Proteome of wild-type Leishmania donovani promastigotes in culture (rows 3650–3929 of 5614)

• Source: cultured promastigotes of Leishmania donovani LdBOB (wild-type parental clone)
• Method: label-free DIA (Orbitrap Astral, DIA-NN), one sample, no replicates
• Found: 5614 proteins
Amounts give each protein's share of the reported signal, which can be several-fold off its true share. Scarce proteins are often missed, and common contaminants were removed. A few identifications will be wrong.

Uncharacterized protein (LDBPK_161320): 29 ppm; Uncharacterized protein (LDBPK_110430): 29 ppm; Conserved oligomeric Golgi complex subunit 2 (CGC21_15420): 29 ppm; Uncharacterized protein (LDBPK_131340): 29 ppm; ATP-binding cassette protein subfamily H, member 3, putative (LDBPK_301390): 29 ppm; Uncharacterized protein (CGC21_24070): 29 ppm; Cytidyltransferase-like domain-containing protein (LDBPK_200570): 29 ppm; DNA-directed primase/polymerase protein (LDBPK_340110): 29 ppm; Calpain-like cysteine peptidase, putative (LDBPK_181070): 29 ppm; Cyclic nucleotide-binding domain-containing protein (LDBPK_291130): 29 ppm; KREPA4, putative (LDBPK_360750): 29 ppm; WD domain, G-beta repeat family protein (LDBPK_322720): 29 ppm; Uncharacterized protein (LDBPK_150910): 29 ppm; PGAP1-like family protein (CGC21_7650): 29 ppm; Pre-mRNA-splicing factor Syf1-like N-terminal HAT-repeats domain-containing protein (CGC21_14525): 29 ppm; DNA ligase (LDBPK_303490): 29 ppm; Exonuclease family protein (CGC21_8785): 29 ppm; Uncharacterized protein (LDBPK_210390): 29 ppm; Uncharacterized protein (CGC21_12740): 29 ppm; DNA-directed RNA polymerase I subunit, putative (CGC20_27165): 29 ppm; DUF1935 domain-containing protein (CGC20_26390): 29 ppm; Hypothetical_protein_conserved (LDBPK_323970): 29 ppm; Uncharacterized protein (LDBPK_360610): 29 ppm; Uncharacterized protein (LDBPK_120240): 29 ppm; Hypothetical_protein_conserved (CGC21_6805): 29 ppm.
Uncharacterized protein (CGC21_22260): 29 ppm; Delta-6 fatty acid desaturase (CGC20_18610): 29 ppm; Uncharacterized protein (CGC21_11390): 28 ppm; Serine/threonine-protein phosphatase (LDBPK_090520): 28 ppm; Ubiquitin carboxyl-terminal hydrolase (LDBPK_240630): 28 ppm; Uncharacterized protein (LDBPK_241980): 28 ppm; Ubiquitin hydrolase, putative (LDBPK_120170): 28 ppm; VLRF1 domain-containing protein (LDBPK_355380): 28 ppm; RING-type domain-containing protein (CGC21_29620): 28 ppm; Uncharacterized protein (LDBPK_310500): 28 ppm; Uncharacterized protein (LDBPK_050770): 28 ppm; Uncharacterized protein (CGC21_28530): 28 ppm; Uncharacterized protein (LDBPK_301640): 28 ppm; 2Fe-2S iron-sulfur cluster binding domain containing protein, putative (CGC21_31860): 28 ppm; Uncharacterized protein (LDBPK_331990): 28 ppm; Hypothetical_protein_conserved (LDBPK_280100): 28 ppm; Uncharacterized protein (LDBPK_332340): 28 ppm; Uncharacterized protein (CGC21_35765): 28 ppm; Uncharacterized protein (LDBPK_160520): 28 ppm; 18S rRNA aminocarboxypropyltransferase (LDBPK_322090): 28 ppm; Autophagy_protein_5_(ATG5)/GeneDB:LmjF.30.0980 (LDBPK_301040): 28 ppm; F-box domain/F-box-like/Kelch motif/Galactose oxidase, central domain containing protein, putative (LDBPK_241040): 28 ppm; Transmembrane protein (LDBPK_071290): 28 ppm; Qb-SNARE protein, putative (CGC21_24170): 28 ppm; Band 7 domain-containing protein (LDBPK_010080): 28 ppm.
Tubulin--tyrosine ligase-like protein 5 (LDBPK_200800): 28 ppm; Uncharacterized protein (LDBPK_240510): 28 ppm; DNA-directed RNA polymerase II-like protein (CGC20_32600): 28 ppm; MORN repeat, putative (LDBPK_110090): 28 ppm; OsmC-like family protein (CGC21_26030): 28 ppm; Clu domain-containing protein (LDBPK_251750): 28 ppm; Cytidylyltransferase family protein (CGC21_20640): 28 ppm; Uncharacterized protein (LDBPK_242050): 28 ppm; Uncharacterized protein (LDBPK_322750): 28 ppm; Oligopeptidase B-like protein (CGC21_24390): 28 ppm; Uncharacterized protein (LDBPK_365210): 28 ppm; Uncharacterized protein (LDBPK_250110): 28 ppm; Uncharacterized protein (CGC21_18505): 28 ppm; Uncharacterized protein (LDBPK_141320): 28 ppm; Uncharacterized protein (LDBPK_230130): 28 ppm; Uncharacterized protein (LDBPK_242420): 28 ppm; RNA polymerase Rpc34 subunit family protein (CGC21_28210): 28 ppm; Hypothetical_protein_conserved (CGC20_26245): 28 ppm; Glycosyltransferase (GlcNAc) family protein (LDBPK_020210): 28 ppm; Calpain-like cysteine peptidase, putative (LDBPK_302040): 28 ppm; Anamorsin (CGC20_1565): 28 ppm; Uncharacterized protein (LDBPK_010780): 28 ppm; Uncharacterized protein (LDBPK_361570): 28 ppm; tRNA-specific adenosine deaminase 1 (CGC21_38495): 28 ppm; Hypothetical_protein_conserved (CGC21_14820): 28 ppm.
Uncharacterized protein (CGC21_36260): 28 ppm; Uncharacterized protein (CGC21_3285): 28 ppm; ABC1 family protein (CGC20_23325): 28 ppm; Uncharacterized protein (CGC21_10005): 28 ppm; Uncharacterized protein (LDBPK_280040): 28 ppm; Separase (LDBPK_340580): 28 ppm; REH2 DRSM domain-containing protein (LDBPK_291760): 28 ppm; tRNA pseudouridine synthase (LDBPK_301570): 28 ppm; Haloacid dehalogenase-like hydrolase family protein (CGC21_22205): 28 ppm; Protein kinase, putative (LDBPK_320120): 28 ppm; Cystathionine beta-lyase-like protein (LDBPK_140470): 28 ppm; Hypothetical_protein_conserved (CGC20_4205): 28 ppm; Uncharacterized protein (LDBPK_020220): 28 ppm; MORN repeat-containing protein 3 (CGC20_33530): 28 ppm; Uncharacterized protein (LDBPK_352220): 28 ppm; ubiquitinyl hydrolase 1 (CGC21_6370): 28 ppm; LSM domain family protein (CGC21_36225): 28 ppm; Sec1 family protein (CGC21_32415): 28 ppm; GPN-loop GTPase 2 (CGC20_4810): 28 ppm; Hypothetical_protein_conserved (LDBPK_020510): 28 ppm; Uncharacterized protein (LDBPK_010210): 28 ppm; Uncharacterized protein (CGC21_37790): 28 ppm; AP complex subunit sigma (CGC20_12175): 28 ppm; Uncharacterized protein (LDBPK_260440): 28 ppm; Arginine N-methyltransferase, type II, putative (LDBPK_211690): 28 ppm.
Condensin complex subunit 2 (LDBPK_060490): 28 ppm; Mitochondrial DNA polymerase beta-PAK, putative (LDBPK_080840): 28 ppm; Ig-like domain-containing protein (LDBPK_170520): 28 ppm; CCHC-type domain-containing protein (LDBPK_110610): 28 ppm; Tyrosyl-DNA phosphodiesterase-like protein (LDBPK_333210): 28 ppm; BSD domain-containing protein (CGC21_13910): 27 ppm; peptidyl-tRNA hydrolase (LDBPK_060940): 27 ppm; WD domain, G-beta repeat, putative (LDBPK_364940): 27 ppm; Hypothetical_protein_conserved (LDBPK_161200): 27 ppm; Tetratricopeptide repeat, putative (LDBPK_040250): 27 ppm; Ribosomal protein L16p/L10e family protein (CGC21_4915): 27 ppm; Hypothetical_protein_conserved (CGC20_2725): 27 ppm; DNA ligase OB-like domain family protein (CGC21_31995): 27 ppm; Oxidoreductase-like protein (CGC20_17275): 27 ppm; Uncharacterized protein (LDBPK_324000): 27 ppm; Derlin (CGC21_19525): 27 ppm; Uncharacterized protein (LDBPK_220790): 27 ppm; Hypothetical_protein_conserved (LDBPK_271820): 27 ppm; Protein kinase, putative (LDBPK_354110): 27 ppm; Uncharacterized protein (LDBPK_240390): 27 ppm; Histone-lysine N-methyltransferase, H3 lysine-79 specific (LDBPK_331890): 27 ppm; G domain-containing protein (LDBPK_250460): 27 ppm; Vps53-like domain protein (CGC21_19185): 27 ppm; Uncharacterized protein (LDBPK_060360): 27 ppm; Dynein-associated roadblock protein-like protein (CGC20_0175): 27 ppm.
Hypothetical_protein_conserved (CGC20_9740): 27 ppm; Nucleoporin NSP1-like C-terminal domain-containing protein (CGC21_11710): 27 ppm; Hypothetical_protein_conserved (LDBPK_240940): 27 ppm; SET domain family protein (CGC21_1360): 27 ppm; MP44, putative (LDBPK_270350): 27 ppm; CCHC-type domain-containing protein (LDBPK_353100): 27 ppm; Isy1-like splicing family, putative (LDBPK_070020): 27 ppm; Nitroreductase family protein (CGC21_15300): 27 ppm; Uncharacterized protein (LDBPK_101040): 27 ppm; Helicase, putative (CGC21_14990): 27 ppm; CH-like domain-containing protein (LDBPK_101120): 27 ppm; Bromodomain family protein (CGC21_36735): 27 ppm; Pre-mRNA-splicing factor 38 (CGC21_29260): 27 ppm; Thioredoxin family protein (CGC21_5795): 27 ppm; Charged multivesicular body protein 1a (LDBPK_332010): 27 ppm; DnaJ domain containing protein, putative (CGC20_26965): 27 ppm; [RNA-polymerase]-subunit kinase (CGC21_31450): 27 ppm; COG4 transport family protein (CGC20_24310): 27 ppm; Protein kinase domain family protein (CGC21_6945): 27 ppm; Uncharacterized protein (CGC21_14020): 27 ppm; Uncharacterized protein (LDBPK_230010): 27 ppm; Pumilio-family RNA binding repeat protein (CGC21_34635): 27 ppm; Kinesin, putative (LDBPK_303100): 27 ppm; PPPDE putative peptidase domain containing protein, putative (CGC21_20250): 27 ppm; 6-phosphofructo-2-kinase/fructose-2, 6-bisphosphatase, putative (CGC20_29835): 27 ppm.
Uncharacterized protein (CGC20_13695): 27 ppm; UvrB/uvrC motif family protein (CGC21_19470): 27 ppm; Uncharacterized protein (LDBPK_331170): 27 ppm; non-specific serine/threonine protein kinase (LDBPK_365580): 27 ppm; WW domain-containing protein (LDBPK_366240): 27 ppm; Bromo domain-containing protein (LDBPK_120390): 27 ppm; Uncharacterized protein (LDBPK_365690): 27 ppm; Leucine Rich repeat family protein (LDBPK_323360): 27 ppm; Lipin, putative (LDBPK_060860): 27 ppm; Uncharacterized protein (LDBPK_091170): 27 ppm; CDC16, putative (LDBPK_300740): 27 ppm; ER-Golgi trafficking TRAPP I complex 85 kDa subunit family protein (LDBPK_251630): 27 ppm; Hypothetical_protein_conserved (LDBPK_321540): 27 ppm; BRE1 E3 ubiquitin ligase family protein (CGC21_38275): 27 ppm; RNA helicase (LDBPK_050590): 27 ppm; Uncharacterized protein (CGC21_26105): 27 ppm; Hypothetical_protein_conserved (CGC20_38930): 27 ppm; NGG1 interacting factor 3-like protein (CGC20_30645): 27 ppm; Trafficking protein particle complex subunit (CGC20_15270): 26 ppm; GTPase activating protein for Arf, putative (CGC21_27715): 26 ppm; RNA ligase (ATP) (CGC21_29025): 26 ppm; Amastin-like surface protein, putative (LDBPK_341020): 26 ppm; Bis(5'-nucleosyl)-tetraphosphatase (LDBPK_170640): 26 ppm; Methyltransferase domain-containing protein (LDBPK_171410): 26 ppm; Uncharacterized protein (CGC21_36525): 26 ppm.
Uncharacterized protein (CGC21_13545): 26 ppm; Uncharacterized protein (CGC21_14515): 26 ppm; non-specific serine/threonine protein kinase (LDBPK_320270): 26 ppm; Uncharacterized protein (LDBPK_353460): 26 ppm; Bromodomain family protein (CGC20_28215): 26 ppm; 40S ribosomal protein S9, putative (LDBPK_070760): 26 ppm; DNA-directed RNA polymerase III subunit, putative (CGC20_2075): 26 ppm; LSM domain containing protein, putative (CGC21_8915): 26 ppm; Lipase (Class 3) family protein (CGC21_11875): 26 ppm; Sel1 repeat family protein (LDBPK_070640): 26 ppm; Hypothetical_protein_conserved (LDBPK_210360): 26 ppm; Major Facilitator Superfamily protein (LDBPK_310750): 26 ppm; Mitochondrial glycoprotein (LDBPK_050790): 26 ppm; RNA ligase family protein (CGC21_38805): 26 ppm; Uncharacterized protein (LDBPK_333310): 26 ppm; DnaJ domain/DnaJ central domain containing protein, putative (LDBPK_151220): 26 ppm; Uncharacterized protein (CGC21_24430): 26 ppm; Ankyrin repeats (3 copies) family protein (LDBPK_050640): 26 ppm; Hypothetical_protein_conserved (CGC20_11430): 26 ppm; Uncharacterized protein (LDBPK_302400): 26 ppm; WD domain, G-beta repeat family protein (LDBPK_141200): 26 ppm; DUF4201 domain-containing protein (CGC21_4855): 26 ppm; Uncharacterized protein (CGC21_30050): 26 ppm; Hypothetical_protein_conserved (CGC20_18035): 26 ppm; DnaJ domain containing protein, putative (LDBPK_170050): 26 ppm.
NADH-ubiquinone oxidoreductase complex I subunit, putative (CGC20_31980): 26 ppm; J domain-containing protein (LDBPK_240070): 26 ppm; Trypsin-like peptidase domain containing protein, putative (CGC21_5585): 26 ppm; DNA-directed RNA polymerase ii (LDBPK_251350): 26 ppm; Mitochondrial_RNA_binding_complex_1_subunit_putat ive/GeneDB:LmjF.36.4770 (CGC20_27545): 26 ppm; Separase (LDBPK_090810): 26 ppm; Uncharacterized protein (LDBPK_150340): 26 ppm; Protein kinase, putative (LDBPK_210330): 26 ppm; ADP-ribosylation factor-like protein (LDBPK_360880): 26 ppm; Ran-binding protein, putative (CGC21_16905): 26 ppm; Uncharacterized protein (LDBPK_321190): 26 ppm; sn-1-specific diacylglycerol lipase (LDBPK_323560): 26 ppm; Vacuolar sorting protein 9 (VPS9) domain containing protein, putative (CGC21_14720): 26 ppm; TFIIS central domain-containing protein (CGC21_12485): 26 ppm; KU70 protein, putative (LDBPK_291140): 26 ppm; Glutathione peroxidase (LDBPK_363160): 26 ppm; non-specific serine/threonine protein kinase (CGC21_33125): 26 ppm; Protein kinase domain family protein (CGC21_1845): 26 ppm; Methyltransferase domain containing protein, putative (CGC21_13680): 26 ppm; Ubiquitin-like domain-containing protein (LDBPK_171430): 26 ppm; Hypothetical_protein_conserved (LDBPK_020620): 26 ppm; PH-like domain-containing protein (LDBPK_010370): 26 ppm; Adenylyl cyclase (CGC21_25995): 26 ppm; A44l protein-like protein (CGC20_19230): 26 ppm; ATP-grasp domain family protein (CGC21_6655): 26 ppm.
ATP-dependent zinc metallopeptidase, putative (CGC21_18795): 26 ppm; Uncharacterized protein (LDBPK_292100): 26 ppm; C3H1-type domain-containing protein (CGC21_27760): 26 ppm; Hypothetical_protein_conserved (LDBPK_343100): 26 ppm; Uncharacterized protein (CGC21_16975): 26 ppm; Dynein light chain (LDBPK_050070): 26 ppm; SET domain-containing protein (LDBPK_211210): 26 ppm; Clathrin heavy chain family protein (CGC21_10795): 26 ppm; Oxidoreductase family, NAD-binding Rossmann fold protein (CGC21_17290): 26 ppm; FYVE zinc finger containing protein, putative (LDBPK_362570): 26 ppm; Uncharacterized protein (LDBPK_351090): 26 ppm; EF-hand domain pair, putative (LDBPK_341100): 26 ppm; tRNA pseudouridine synthase D (TruD) family protein (CGC21_0605): 26 ppm; Mitosis protein DIM1 family protein (CGC21_17300): 26 ppm; Bardet-Biedl syndrome 1 protein-like (BBS1-like protein 1), putative (CGC21_7560): 26 ppm; Uncharacterized protein (LDBPK_131610): 26 ppm; ThiF family protein (CGC21_15905): 26 ppm; Hypothetical_protein_conserved (CGC20_33740): 26 ppm; DNA primase large subunit (CGC20_5830): 26 ppm; DNA replication licensing factor MCM4 (LDBPK_090400): 26 ppm; TOG domain-containing protein (CGC21_36035): 26 ppm; TPR/MLP1/MLP2-like family protein (CGC21_12200): 26 ppm; Heat shock 70 protein-like protein (CGC21_31790): 26 ppm; Uncharacterized protein (LDBPK_281170): 26 ppm; Plectin (LDBPK_311400): 26 ppm.
Uncharacterized protein (CGC21_20395): 26 ppm; 3-beta hydroxysteroid dehydrogenase/isomerase family protein (CGC21_3480): 26 ppm; Hypothetical_protein_conserved (CGC20_5855): 25 ppm; Microsomal signal peptidase 12 kDa subunit (SPC12) family protein (CGC20_26125): 25 ppm; Beta-fructofuranosidase, putative (LDBPK_040300): 25 ppm; Protein kinase, putative (LDBPK_270100): 25 ppm; Amino acid transporter aATP11, putative (CGC21_12015): 25 ppm; DUF7883 domain-containing protein (CGC21_32840): 25 ppm; Ribonuclease (LDBPK_360360): 25 ppm; SPRY domain-containing protein (LDBPK_311390): 25 ppm; Uncharacterized protein (LDBPK_180850): 25 ppm; Vitamin B6 photo-protection and homoeostasis, putative (LDBPK_322030): 25 ppm; ATPase associated with various cellular activities (AAA) family protein (CGC21_29080): 25 ppm; GINS complex family protein (CGC20_3295): 25 ppm; Uncharacterized protein (LDBPK_353960): 25 ppm; ATP-NAD kinase-like protein (LDBPK_060480): 25 ppm; Hypothetical_protein_conserved (CGC20_38975): 25 ppm; GPR1/FUN34/yaaH family, putative (CGC21_23185): 25 ppm; FtsJ-like methyltransferase, putative (LDBPK_310680): 25 ppm; SPRY domain-containing protein (LDBPK_241940): 25 ppm; Hypothetical_protein_conserved (LDBPK_362610): 25 ppm; Hypothetical_protein_conserved (LDBPK_300750): 25 ppm; Integral membrane protein (LDBPK_211630): 25 ppm; ELMO/CED-12 family protein (CGC21_13115): 25 ppm; non-specific serine/threonine protein kinase (CGC20_26460): 25 ppm.
tRNA pseudouridine synthase D (TruD) family protein (LDBPK_323580): 25 ppm; Hypothetical_protein_conserved (LDBPK_010820): 25 ppm; Kinetoplast-associated protein-like protein (LDBPK_312850): 25 ppm; Hypothetical_protein_conserved (CGC20_24195): 25 ppm; PUB domain containing protein, putative (LDBPK_110920): 25 ppm.